# Effect of 3% ethanol for 60 minutes on wild-type Bacillus subtilis PY79 proteome (1 to 391 of 782)

Wild-type Bacillus subtilis PY79 cells were exposed to 3% ethanol and collected after 60 minutes, then compared with cells taken just before treatment. Ethanol activates the general stress response governed by the alternative sigma factor sigma-B, which switches on a large regulon of protective proteins.

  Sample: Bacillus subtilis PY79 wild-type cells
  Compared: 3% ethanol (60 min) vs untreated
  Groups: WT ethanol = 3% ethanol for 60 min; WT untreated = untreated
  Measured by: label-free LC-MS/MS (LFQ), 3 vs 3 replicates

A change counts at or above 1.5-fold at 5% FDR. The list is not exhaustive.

Of 1606 proteins tested, 467 were higher and 315 lower in “WT ethanol” than in “WT untreated”.

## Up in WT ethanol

| gene name | description | factor | same direction in |
| --- | --- | --- | --- |
| gsiB | Glucose starvation-inducible protein B | 750× | 3/3 |
| yflT | General stress protein 17M | 490× | 3/3 |
| ohrB | Organic hydroperoxide resistance protein OhrB | 370× | 3/3 |
| yhxD | Uncharacterized oxidoreductase YhxD | 250× | 3/3 |
| gspA | General stress protein A | 250× | 3/3 |
| acsA | Acetyl-coenzyme A synthetase | 180× | 3/3 |
| yxiE | Universal stress protein YxiE | 110× | 3/3 |
| yvrE | Putative sugar lactone lactonase YvrE | 99× | 3/3 |
| yjgC | Probable oxidoreductase YjgC | 92× | 3/3 |
| yjbC | Putative acetyltransferase YjbC | 77× | 3/3 |
| katE | Catalase-2 | 64× | 3/3 |
| yisK | Oxaloacetate tautomerase YisK | 63× | 3/3 |
| yocK | General stress protein 16O | 57× | 3/3 |
| katX | Catalase X | 49× | 3/3 |
| yhdN | Aldo-keto reductase YhdN | 46× | 3/3 |
| ywrF | Uncharacterized protein YwrF | 36× | 3/3 |
| ywcH | Uncharacterized protein YwcH | 34× | 3/3 |
| nadK2 | NAD kinase 2 | 32× | 3/3 |
| yfkM | General stress protein 18 | 31× | 3/3 |
| yjgD | Uncharacterized protein YjgD | 29× | 3/3 |
| ytzB | Uncharacterized protein YtzB | 26× | 3/3 |
| padC | Phenolic acid decarboxylase PadC | 24× | 3/3 |
| pbpE | Penicillin-binding protein 4* | 22× | 3/3 |
| ctc | General stress protein Ctc | 21× | 3/3 |
| yvyD | Ribosome hibernation promotion factor | 19× | 3/3 |
| iolW | scyllo-inositol 2-dehydrogenase (NADP(+)) IolW | 17× | 3/3 |
| yfmJ | Putative NADP-dependent oxidoreductase YfmJ | 17× | 3/3 |
| yhfF | Uncharacterized protein YhfF | 15× | 3/3 |
| gabD | Succinate-semialdehyde dehydrogenase [NADP(+)] | 14× | 3/3 |
| yuxL | Uncharacterized peptidase YuxL | 14× | 3/3 |
| citB | Aconitate hydratase A | 14× | 3/3 |
| yjcH | Uncharacterized protein YjcH | 14× | 3/3 |
| yjzH | Uncharacterized protein YjzH | 13× | 3/3 |
| yhxA | Uncharacterized aminotransferase YhxA | 13× | 3/3 |
| citZ | Citrate synthase 2 | 13× | 3/3 |
| ykvS | Uncharacterized protein YkvS | 13× | 3/3 |
| floT | Flotillin-like protein FloT | 12× | 3/3 |
| dps | General stress protein 20U | 12× | 3/3 |
| ytkK | Putative oxidoreductase YtkK | 12× | 3/3 |
| spoVS | Stage V sporulation protein S | 11× | 3/3 |
| yteJ | Uncharacterized membrane protein YteJ | 11× | 3/3 |
| dltE | Uncharacterized oxidoreductase DltE | 10× | 3/3 |
| leuB | 3-isopropylmalate dehydrogenase | 10× | 3/3 |
| nfrA1 | FMN reductase (NADPH) | 9.6× | 3/3 |
| katA | Vegetative catalase | 9.6× | 3/3 |
| yhfP | Putative quinone oxidoreductase YhfP | 9.5× | 3/3 |
| ycdF | Glucose 1-dehydrogenase 2 | 9.4× | 3/3 |
| rpmE2 | Large ribosomal subunit protein bL31B | 9.4× | 3/3 |
| spo0M | Sporulation-control protein spo0M | 9.4× | 3/3 |
| ypiB | UPF0302 protein YpiB | 8.8× | 3/3 |
| yhfK | Uncharacterized sugar epimerase YhfK | 8.6× | 3/3 |
| yhfE | Putative aminopeptidase YhfE | 8.4× | 3/3 |
| mcsB | Protein-arginine kinase | 8.3× | 3/3 |
| mcsA | Protein-arginine kinase activator protein | 8.3× | 3/3 |
| yuaE | Uncharacterized protein YuaE | 8.2× | 3/3 |
| ytkL | UPF0173 metal-dependent hydrolase YtkL | 8× | 3/3 |
| ilvC | Ketol-acid reductoisomerase (NADP(+)) | 7.9× | 3/3 |
| yppF | Uncharacterized protein YppF | 7.8× | 3/3 |
| liaH | Protein LiaH | 7.5× | 3/3 |
| pstS | Phosphate-binding protein PstS | 7.4× | 3/3 |
| tpx | Thiol peroxidase | 7.4× | 3/3 |
| oppA | Oligopeptide-binding protein OppA | 7.3× | 3/3 |
| iolS | Aldo-keto reductase IolS | 7.3× | 3/3 |
| ydbS | UPF0699 transmembrane protein YdbS | 7.3× | 3/3 |
| mrgA | Metalloregulation DNA-binding stress protein | 6.9× | 3/3 |
| yceC | Stress response protein SCP2 | 6.9× | 3/3 |
| yqiS | Probable phosphate butyryltransferase | 6.8× | 3/3 |
| msrA | Peptide methionine sulfoxide reductase MsrA | 6.8× | 3/3 |
| yxjI | Uncharacterized protein YxjI | 6.7× | 3/3 |
| galM | Aldose 1-epimerase | 6.6× | 3/3 |
| buk | Probable butyrate kinase | 6.4× | 3/3 |
| nrgB | Nitrogen regulatory PII-like protein | 6.4× | 3/3 |
| ytxH | Uncharacterized protein YtxH | 6.3× | 3/3 |
| hmoB | Heme-degrading monooxygenase HmoB | 6.3× | 3/3 |
| ydhK | Uncharacterized protein YdhK | 6.2× | 3/3 |
| yhaH | Uncharacterized membrane protein YhaH | 6.1× | 3/3 |
| icd | Isocitrate dehydrogenase [NADP] | 6.1× | 3/3 |
| yceE | Uncharacterized protein YceE | 6× | 3/3 |
| yaaN | Uncharacterized protein YaaN | 6× | 3/3 |
| clpC | Negative regulator of genetic competence ClpC/MecB | 5.9× | 3/3 |
| hmoA | Heme-degrading monooxygenase HmoA | 5.9× | 3/3 |
| dhaS | Putative aldehyde dehydrogenase DhaS | 5.9× | 3/3 |
| groES | Co-chaperonin GroES | 5.7× | 3/3 |
| ywaC | GTP pyrophosphokinase YwaC | 5.7× | 3/3 |
| nfeD1 | Membrane protein NfeD1b | 5.7× | 3/3 |
| sucC | Succinate--CoA ligase [ADP-forming] subunit beta | 5.6× | 3/3 |
| gltA | Glutamate synthase [NADPH] large chain | 5.6× | 3/3 |
| gcvT | Aminomethyltransferase | 5.6× | 3/3 |
| pepF | Oligopeptidase PepF | 5.6× | 3/3 |
| yqkF | Uncharacterized oxidoreductase YqkF | 5.5× | 3/3 |
| yrzL | UPF0297 protein YrzL | 5.5× | 3/3 |
| ysdC | Putative aminopeptidase YsdC | 5.5× | 3/3 |
| mdh | Malate dehydrogenase | 5.5× | 3/3 |
| brxC | Monothiol bacilliredoxin BrxC | 5.5× | 3/3 |
| galT | Galactose-1-phosphate uridylyltransferase | 5.5× | 3/3 |
| yjcG | Putative phosphoesterase YjcG | 5.3× | 3/3 |
| yvgN | Glyoxal reductase | 5.3× | 3/3 |
| pepT | Peptidase T | 5.2× | 3/3 |
| spo0A | Stage 0 sporulation protein A | 5.1× | 3/3 |
| yitW | Fe-S protein maturation auxiliary factor YitW | 5.1× | 3/3 |
| sodA | Superoxide dismutase [Mn] | 5.1× | 3/3 |
| yraA | Putative cysteine protease YraA | 5× | 3/3 |
| ypjQ | Uncharacterized protein YpjQ | 5× | 3/3 |
| gcvPB | Probable glycine dehydrogenase (decarboxylating) subunit 2 | 5× | 3/3 |
| azr | FMN-dependent NADPH-azoreductase | 5× | 3/3 |
| pgl | 6-phosphogluconolactonase | 4.9× | 3/3 |
| sucD | Succinate--CoA ligase [ADP-forming] subunit alpha | 4.9× | 3/3 |
| phoE | Uncharacterized phosphatase PhoE | 4.6× | 3/3 |
| galK | Galactokinase | 4.6× | 3/3 |
| yhcX | Probable hydrolase YhcX | 4.5× | 3/3 |
| ydjP | AB hydrolase superfamily protein YdjP | 4.5× | 3/3 |
| yobJ | Uncharacterized protein YobJ | 4.4× | 3/3 |
| yqkE | Uncharacterized protein YqkE | 4.4× | 3/3 |
| rsbV | Anti-sigma-B factor antagonist | 4.3× | 3/3 |
| yceD | General stress protein 16U | 4.3× | 3/3 |
| rsbRB | RsbT co-antagonist protein RsbRB | 4.3× | 3/3 |
| dat | D-alanine aminotransferase | 4.2× | 3/3 |
| ylaL | Uncharacterized protein YlaL | 4.2× | 3/3 |
| yneT | Uncharacterized protein YneT | 4.2× | 3/3 |
| namA | NADPH dehydrogenase | 4.1× | 3/3 |
| yugJ | Probable NADH-dependent butanol dehydrogenase 1 | 4.1× | 3/3 |
| yeaA | Uncharacterized protein YeaA | 4.1× | 3/3 |
| chdC | Coproheme decarboxylase | 4.1× | 3/3 |
| groEL | Chaperonin GroEL | 4× | 3/3 |
| odhB | Dihydrolipoyllysine-residue succinyltransferase component of 2-oxoglutarate dehydrogenase complex | 4× | 3/3 |
| salA | Iron-sulfur cluster carrier protein | 4× | 3/3 |
| ilvA | L-threonine dehydratase biosynthetic IlvA | 4× | 3/3 |
| gcvPA | Probable glycine dehydrogenase (decarboxylating) subunit 1 | 4× | 3/3 |
| ydjF | Phage shock protein A homolog | 4× | 3/3 |
| yqhS | 3-dehydroquinate dehydratase | 4× | 3/3 |
| kduI | 4-deoxy-L-threo-5-hexosulose-uronate ketol-isomerase | 3.9× | 3/3 |
| ypfD | Small ribosomal subunit protein bS1 homolog | 3.9× | 3/3 |
| ydbT | UPF0699 transmembrane protein YdbT | 3.9× | 3/3 |
| mecA | Adapter protein MecA 1 | 3.8× | 3/3 |
| yvlB | Uncharacterized protein YvlB | 3.8× | 3/3 |
| clpP | ATP-dependent Clp protease proteolytic subunit | 3.7× | 3/3 |
| bsaA | Glutathione peroxidase homolog BsaA | 3.7× | 3/3 |
| yqhT | Uncharacterized peptidase YqhT | 3.7× | 3/3 |
| yhcW | Putative phosphatase YhcW | 3.7× | 3/3 |
| ahpC | Alkyl hydroperoxide reductase C | 3.7× | 3/3 |
| bfmBC | Dihydrolipoyl dehydrogenase | 3.6× | 3/3 |
| yhfI | Probable metallo-hydrolase YhfI | 3.6× | 3/3 |
| odhA | 2-oxoglutarate dehydrogenase E1 component | 3.6× | 3/3 |
| oppD | Oligopeptide transport ATP-binding protein OppD | 3.6× | 3/3 |
| ytxG | UPF0478 protein YtxG | 3.6× | 3/3 |
| pncA | Uncharacterized isochorismatase family protein PncA | 3.6× | 3/3 |
| yqiT | Leucine dehydrogenase | 3.6× | 3/3 |
| ywhB | 2-hydroxymuconate tautomerase | 3.6× | 3/3 |
| hit | Protein hit | 3.6× | 3/3 |
| ygaC | Nucleoside triphosphate/diphosphate phosphatase | 3.6× | 3/3 |
| yuzD | Putative disulfide oxidoreductase YuzD | 3.5× | 3/3 |
| sppA | Putative signal peptide peptidase SppA | 3.5× | 3/3 |
| ymfH | Uncharacterized zinc protease YmfH | 3.5× | 3/3 |

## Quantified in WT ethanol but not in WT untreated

| gene name | protein name | replicates detected |
| --- | --- | --- |
| rpmB | Large ribosomal subunit protein bL28 | 3/3 |
| ydaD | General stress protein 39 | 3/3 |
| ysnF | Stress response protein YsnF | 3/3 |
| yhdF | Uncharacterized oxidoreductase YhdF | 3/3 |
| ylbP | Uncharacterized N-acetyltransferase YlbP | 3/3 |
| ydbD | Manganese catalase | 3/3 |
| ybyB | Uncharacterized protein YbyB | 3/3 |
| yflH | Uncharacterized protein YflH | 3/3 |
| yxaB | General stress protein 30 | 3/3 |
| yfkI | Uncharacterized protein YfkI | 3/3 |
| hisB | Imidazoleglycerol-phosphate dehydratase | 3/3 |
| yukJ | Uncharacterized protein YukJ | 3/3 |
| yxbG | Uncharacterized oxidoreductase YxbG | 3/3 |
| ykgA | Uncharacterized protein YkgA | 3/3 |
| yugU | UPF0047 protein YugU | 3/3 |
| racX | Broad specificity amino-acid racemase RacX | 3/3 |
| yycD | Uncharacterized protein YycD | 3/3 |
| ytzE | Uncharacterized HTH-type transcriptional regulator YtzE | 3/3 |
| ywnF | Uncharacterized protein YwnF | 3/3 |
| ilvB | Acetolactate synthase large subunit | 3/3 |
| ygxB | Uncharacterized protein YgxB | 3/3 |
| ftsW | Probable peptidoglycan glycosyltransferase FtsW | 3/3 |
| ydaT | Uncharacterized protein YdaT | 3/3 |
| yxlC | Uncharacterized protein YxlC | 3/3 |
| fosB | Metallothiol transferase FosB | 3/3 |
| murQ | N-acetylmuramic acid 6-phosphate etherase | 3/3 |
| yxiS | Uncharacterized protein YxiS | 3/3 |
| ywtG | Putative metabolite transport protein YwtG | 3/3 |
| ywjC | Uncharacterized protein YwjC | 3/3 |
| yqjL | Uncharacterized protein YqjL | 3/3 |
| malS | NAD-dependent malic enzyme 3 | 3/3 |
| aldY | Putative aldehyde dehydrogenase AldY | 3/3 |
| cadA | Cadmium, zinc and cobalt-transporting ATPase | 3/3 |
| hisZ | ATP phosphoribosyltransferase regulatory subunit | 3/3 |
| bacG | NADPH-dependent reductase BacG | 3/3 |
| sigF | RNA polymerase sigma-F factor | 3/3 |
| ycdG | Probable oligo-1,6-glucosidase 2 | 3/3 |
| hisI | Histidine biosynthesis bifunctional protein HisIE | 3/3 |
| hisG | ATP phosphoribosyltransferase | 3/3 |
| yuzH | Uncharacterized protein YuzH | 3/3 |
| yuaI | Uncharacterized N-acetyltransferase YuaI | 3/3 |
| cypC | Fatty-acid peroxygenase | 3/3 |
| yrzF | Putative serine/threonine-protein kinase YrzF | 3/3 |
| yhdT | UPF0053 protein YhdT | 3/3 |
| yknZ | Uncharacterized ABC transporter permease YknZ | 3/3 |
| mecB | Adapter protein MecA 2 | 3/3 |
| hisA | 1-(5-phosphoribosyl)-5-[(5-phosphoribosylamino)methylideneamino] imidazole-4-carboxamide isomerase | 3/3 |
| yoxC | Uncharacterized protein YoxC | 3/3 |
| spoIIQ | Stage II sporulation protein Q | 3/3 |
| leuC | 3-isopropylmalate dehydratase large subunit | 3/3 |
| acyP | Acylphosphatase | 3/3 |

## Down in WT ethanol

| gene | name | factor | same direction in |
| --- | --- | --- | --- |
| ggaB | Minor teichoic acid biosynthesis protein GgaB | 17× | 3/3 |
| ltaS2 | Lipoteichoic acid synthase 2 | 8.7× | 3/3 |
| trhO | tRNA uridine(34) hydroxylase | 5.3× | 3/3 |
| yqeG | Probable phosphatase YqeG | 5× | 3/3 |
| ywzC | UPF0741 protein YwzC | 4.5× | 3/3 |
| ydiP | Type II methyltransferase M2.BsuMI | 4× | 3/3 |
| yloU | Uncharacterized protein YloU | 4× | 3/3 |
| yneF | UPF0154 protein YneF | 4× | 2/2 |
| rlmN | Probable dual-specificity RNA methyltransferase RlmN | 3.8× | 3/3 |
| manP | PTS system mannose-specific EIIBCA component | 3.5× | 3/3 |
| rpmJ | Large ribosomal subunit protein bL36 | 3.3× | 3/3 |
| dltA | D-alanine--D-alanyl carrier protein ligase | 3.3× | 3/3 |
| yqjA | Uncharacterized protein YqjA | 3× | 3/3 |
| alsD | Alpha-acetolactate decarboxylase | 3× | 2/2 |
| sul | Dihydropteroate synthase | 3× | 3/3 |
| xpt | Xanthine phosphoribosyltransferase | 3× | 3/3 |
| rsbRC | RsbT co-antagonist protein RsbRC | 2.9× | 3/3 |
| dus1 | Probable tRNA-dihydrouridine synthase 1 | 2.8× | 3/3 |
| nfo | Probable endonuclease 4 | 2.7× | 3/3 |
| proI | Pyrroline-5-carboxylate reductase 2 | 2.7× | 3/3 |
| rnpA | Ribonuclease P protein component | 2.6× | 3/3 |
| ugtP | Processive diacylglycerol beta-glucosyltransferase | 2.6× | 3/3 |
| pbuG | Guanine/hypoxanthine permease PbuG | 2.6× | 2/2 |
| glpT | Glycerol-3-phosphate transporter | 2.5× | 3/3 |
| ypuI | Uncharacterized protein YpuI | 2.5× | 3/3 |
| znuC | High-affinity zinc uptake system ATP-binding protein ZnuC | 2.5× | 3/3 |
| wapI | Immunity protein WapI | 2.5× | 3/3 |
| pbpA | Penicillin-binding protein 2A | 2.5× | 3/3 |
| trhP1 | tRNA hydroxylation protein P1 | 2.5× | 3/3 |
| dnmA | DNA methyltransferase A | 2.4× | 3/3 |
| tagG | Teichoic acid translocation permease protein TagG | 2.4× | 2/2 |
| rplN | Large ribosomal subunit protein uL14 | 2.4× | 3/3 |
| flhP | Flagellar hook-basal body complex protein FlhP | 2.4× | 2/2 |
| yueB | ESX secretion system protein YueB | 2.4× | 3/3 |
| gdpP | Cyclic-di-AMP phosphodiesterase GdpP | 2.4× | 3/3 |
| yvcD | TPR repeat-containing protein YvcD | 2.4× | 3/3 |
| rpsH | Small ribosomal subunit protein uS8 | 2.4× | 3/3 |
| rplT | Large ribosomal subunit protein bL20 | 2.4× | 3/3 |
| mtaB | Threonylcarbamoyladenosine tRNA methylthiotransferase MtaB | 2.4× | 3/3 |
| mutY | Adenine DNA glycosylase | 2.4× | 3/3 |
| rulQ | RNA-binding protein YlxQ | 2.4× | 2/2 |
| rpsJ | Small ribosomal subunit protein uS10 | 2.3× | 3/3 |
| citA | Citrate synthase 1 | 2.3× | 3/3 |
| srfAD | Surfactin synthase thioesterase subunit | 2.3× | 3/3 |
| licH | Probable 6-phospho-beta-glucosidase | 2.2× | 3/3 |
| skfB | Sporulation killing factor maturation protein SkfB | 2.2× | 3/3 |
| mtlF | Mannitol-specific phosphotransferase enzyme IIA component | 2.2× | 3/3 |
| murAA | UDP-N-acetylglucosamine 1-carboxyvinyltransferase 1 | 2.2× | 3/3 |
| rplO | Large ribosomal subunit protein uL15 | 2.2× | 3/3 |
| nupG | Purine nucleoside transport protein NupG | 2.2× | 3/3 |
| speB | Agmatinase | 2.2× | 3/3 |
| lytG | Exo-glucosaminidase LytG | 2.2× | 3/3 |
| glpP | Glycerol uptake operon antiterminator regulatory protein | 2.2× | 3/3 |
| nusG | Transcription termination/antitermination protein NusG | 2.2× | 3/3 |
| ecfAB | Energy-coupling factor transporter ATP-binding protein EcfA2 | 2.2× | 3/3 |
| ytrF | ABC transporter permease YtrF | 2.2× | 3/3 |
| ytrB | ABC transporter ATP-binding protein YtrB | 2.1× | 3/3 |
| rocG | Catabolic NAD-specific glutamate dehydrogenase RocG | 2.1× | 3/3 |
| tseB | Probable cell wall elongation regulator TseB | 2.1× | 3/3 |
| yrvJ | Putative N-acetylmuramoyl-L-alanine amidase YrvJ | 2.1× | 3/3 |
| miaB | tRNA-2-methylthio-N(6)-dimethylallyladenosine synthase | 2.1× | 3/3 |
| rplP | Large ribosomal subunit protein uL16 | 2.1× | 3/3 |
| ydiO | Type II methyltransferase M1.BsuMI | 2.1× | 3/3 |
| nupC | Nucleoside permease NupC | 2.1× | 3/3 |
| tcdA | tRNA threonylcarbamoyladenosine dehydratase | 2× | 3/3 |
| rpoC | DNA-directed RNA polymerase subunit beta' | 2× | 3/3 |
| yxaF | Uncharacterized HTH-type transcriptional regulator YxaF | 2× | 3/3 |
| rnmV | Ribonuclease M5 | 2× | 3/3 |
| mtlD | Mannitol-1-phosphate 5-dehydrogenase | 2× | 3/3 |
| glmS | Glutamine--fructose-6-phosphate aminotransferase [isomerizing] | 2× | 3/3 |
| scpA | Segregation and condensation protein A | 2× | 2/2 |
| mtlA | PTS system mannitol-specific EIICB component | 2× | 3/3 |
| rplB | Large ribosomal subunit protein uL2 | 2× | 3/3 |
| mgtE | Magnesium transporter MgtE | 2× | 3/3 |
| rpsD | Small ribosomal subunit protein uS4 | 2× | 3/3 |
| fabI | Enoyl-[acyl-carrier-protein] reductase [NADH] FabI | 2× | 3/3 |
| plsC | 1-acyl-sn-glycerol-3-phosphate acyltransferase | 2× | 3/3 |
| yxkC | Uncharacterized protein YxkC | 2× | 3/3 |
| metQ | Methionine-binding lipoprotein MetQ | 2× | 3/3 |
| rpoB | DNA-directed RNA polymerase subunit beta | 1.9× | 3/3 |
| lytF | Peptidoglycan endopeptidase LytF | 1.9× | 3/3 |
| rpsG | Small ribosomal subunit protein uS7 | 1.9× | 3/3 |
| yvdC | Uncharacterized protein YvdC | 1.9× | 2/2 |
| ypsC | Putative RNA methyltransferase YpsC | 1.9× | 3/3 |
| rpsE | Small ribosomal subunit protein uS5 | 1.9× | 3/3 |
| yxiF | Uncharacterized protein YxiF | 1.9× | 3/3 |
| znuA | High-affinity zinc uptake system protein ZnuA | 1.9× | 3/3 |
| yyaE | Probable oxidoreductase YyaE | 1.9× | 3/3 |
| dbpA | ATP-dependent RNA helicase DbpA | 1.9× | 3/3 |
| yetN | Uncharacterized protein YetN | 1.9× | 3/3 |
| nrdF | Ribonucleoside-diphosphate reductase subunit beta | 1.9× | 3/3 |
| psd | Phosphatidylserine decarboxylase proenzyme | 1.9× | 3/3 |
| rplC | Large ribosomal subunit protein uL3 | 1.9× | 3/3 |
| spoIIIE | DNA translocase SpoIIIE | 1.9× | 3/3 |
| queF | NADPH-dependent 7-cyano-7-deazaguanine reductase | 1.9× | 3/3 |
| speE | Polyamine aminopropyltransferase | 1.9× | 3/3 |
| nusB | Transcription antitermination protein NusB | 1.9× | 3/3 |
| ftsX | Cell division protein FtsX | 1.9× | 3/3 |
| yugI | General stress protein 13 | 1.9× | 3/3 |
| murG | UDP-N-acetylglucosamine--N-acetylmuramyl-(pentapeptide) pyrophosphoryl-undecaprenol N-acetylglucosamine transferase | 1.9× | 3/3 |
| qoxB | Quinol oxidase subunit 1 | 1.9× | 3/3 |
| rpmI | Large ribosomal subunit protein bL35 | 1.9× | 3/3 |
| cutI | Copper-binding protein CutI | 1.9× | 3/3 |
| tcyB | L-cystine transport system permease protein TcyB | 1.8× | 3/3 |
| sepF | Cell division protein SepF | 1.8× | 3/3 |
| trhP2 | tRNA hydroxylation protein P2 | 1.8× | 3/3 |
| rplE | Large ribosomal subunit protein uL5 | 1.8× | 3/3 |
| yfmQ | Uncharacterized protein YfmQ | 1.8× | 3/3 |
| glpD | Aerobic glycerol-3-phosphate dehydrogenase | 1.8× | 3/3 |
| fabG | 3-oxoacyl-[acyl-carrier-protein] reductase FabG | 1.8× | 3/3 |
| ytzG | Uncharacterized RNA pseudouridine synthase YtzG | 1.8× | 3/3 |
| yabB | Probable RNA methyltransferase YabB | 1.8× | 3/3 |
| ispA | Farnesyl diphosphate synthase | 1.8× | 3/3 |
| rplQ | Large ribosomal subunit protein bL17 | 1.8× | 3/3 |
| yhbJ | Putative efflux system component YhbJ | 1.8× | 3/3 |
| atpD | ATP synthase subunit beta | 1.8× | 3/3 |
| rplS | Large ribosomal subunit protein bL19 | 1.8× | 3/3 |
| mneP | Manganese efflux system protein MneP | 1.8× | 3/3 |
| rsfS | Ribosomal silencing factor RsfS | 1.8× | 3/3 |
| ywrC | Uncharacterized HTH-type transcriptional regulator YwrC | 1.8× | 2/2 |
| dltD | Protein DltD | 1.8× | 3/3 |
| metK | S-adenosylmethionine synthase | 1.8× | 3/3 |
| fapR | Transcription factor FapR | 1.8× | 3/3 |
| tlpB | Methyl-accepting chemotaxis protein TlpB | 1.8× | 3/3 |
| rplK | Large ribosomal subunit protein uL11 | 1.8× | 3/3 |
| ydjN | Uncharacterized protein YdjN | 1.8× | 3/3 |
| fabD | Malonyl CoA-acyl carrier protein transacylase | 1.8× | 3/3 |
| xseA | Exodeoxyribonuclease 7 large subunit | 1.8× | 3/3 |
| adk | Adenylate kinase | 1.8× | 3/3 |
| hemZ | Oxygen-independent coproporphyrinogen-III oxidase-like protein HemZ | 1.8× | 3/3 |
| pbpB | Penicillin-binding protein 2B | 1.8× | 3/3 |
| tagH | Teichoic acids export ATP-binding protein TagH | 1.8× | 3/3 |
| rpsI | Small ribosomal subunit protein uS9 | 1.8× | 3/3 |
| maeA | NAD-dependent malic enzyme 2 | 1.8× | 2/2 |
| rplV | Large ribosomal subunit protein uL22 | 1.8× | 3/3 |
| yrhD | Uncharacterized protein YrhD | 1.8× | 3/3 |
| rqcP2 | Ribosome-associated protein quality control protein P2 | 1.8× | 3/3 |
| mdtP | Multidrug transporter protein MdtP | 1.8× | 3/3 |
| yeaC | Uncharacterized protein YeaC | 1.8× | 3/3 |
| ywnG | Uncharacterized protein YwnG | 1.8× | 3/3 |
| ygaE | UPF0421 protein YgaE | 1.8× | 3/3 |
| lepA | Elongation factor 4 | 1.8× | 3/3 |
| rpsM | Small ribosomal subunit protein uS13 | 1.8× | 3/3 |
| rplF | Large ribosomal subunit protein uL6 | 1.8× | 3/3 |
| rocF | Arginase | 1.8× | 3/3 |
| yqeK | Bis(5'-nucleosyl)-tetraphosphatase, symmetrical | 1.8× | 3/3 |
| infC | Translation initiation factor IF-3 | 1.8× | 3/3 |
| rsmA | Ribosomal RNA small subunit methyltransferase A | 1.8× | 3/3 |
| yxaI | Uncharacterized protein YxaI | 1.8× | 3/3 |
| rplL | Large ribosomal subunit protein bL12 | 1.8× | 3/3 |
| truA | tRNA pseudouridine synthase A | 1.8× | 2/2 |
| flgK | Flagellar hook-associated protein 1 | 1.8× | 2/2 |

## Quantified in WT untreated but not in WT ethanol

| gene name | description | replicates detected |
| --- | --- | --- |
| yutK | Uncharacterized transporter YutK | 3/3 |
| speH | S-adenosylmethionine decarboxylase proenzyme | 3/3 |
| yocD | Putative carboxypeptidase YocD | 3/3 |
| fliL | Flagellar protein FliL | 3/3 |
| ycsD | Uncharacterized protein YcsD | 3/3 |
| comFB | Competence protein ComFB | 3/3 |
| bioB | Biotin synthase | 3/3 |
| ggaA | Minor teichoic acid biosynthesis protein GgaA | 3/3 |
| ftsL | Cell division protein FtsL | 3/3 |
| cpaA | Putative Na(+)/H(+) antiporter YjbQ | 3/3 |
| yqaE | Uncharacterized HTH-type transcriptional regulator YqaE | 3/3 |
| pssA | CDP-diacylglycerol--serine O-phosphatidyltransferase | 3/3 |
| ywhC | Putative zinc metalloprotease YwhC | 3/3 |
| resC | Cytochrome c biogenesis protein ResC | 3/3 |
| yczJ | Uncharacterized protein YczJ | 3/3 |
| flgL | Flagellar hook-associated protein 3 | 3/3 |
| ypoC | Uncharacterized protein YpoC | 3/3 |
| yydI | Probable peptide export ATP-binding protein YydI | 3/3 |
| gamP | PTS system glucosamine-specific EIICBA component | 3/3 |
| ykyA | Uncharacterized lipoprotein YkyA | 3/3 |
| ybfK | Carboxylesterase YbfK | 3/3 |
| xkdG | Putative prophage capsid protein XkdG | 3/3 |
| yjcD | Putative ATP-dependent DNA helicase YjcD | 3/3 |
| mprF | Phosphatidylglycerol lysyltransferase | 3/3 |
| ybzH | Uncharacterized HTH-type transcriptional regulator YbzH | 3/3 |
| ccrZ | Cell cycle regulator CcrZ | 3/3 |
| yvbW | Uncharacterized amino acid permease YvbW | 3/3 |
| dabA | Probable inorganic carbon transporter subunit DabA | 3/3 |
| yvyC | Uncharacterized protein YvyC | 3/3 |
| yycI | Two-component system WalR/WalK regulatory protein YycI | 3/3 |
| albA | Antilisterial bacteriocin subtilosin biosynthesis protein AlbA | 3/3 |
| clsA | Major cardiolipin synthase ClsA | 3/3 |
| priA | Replication restart protein PriA | 3/3 |
| ycgL | Uncharacterized protein YcgL | 3/3 |
| rbsR | Ribose operon repressor | 3/3 |

Among the most strongly raised proteins are sigma-B-dependent general stress proteins, including GsiB, GspA and OhrB, with Ctc, the catalases KatE and KatX, and the ribosome hibernation factor YvyD also clearly raised. Among the lowered proteins are enzymes of lipoteichoic and minor teichoic acid synthesis such as LtaS2 and GgaB, and the teichoic acid D-alanylation enzyme DltA.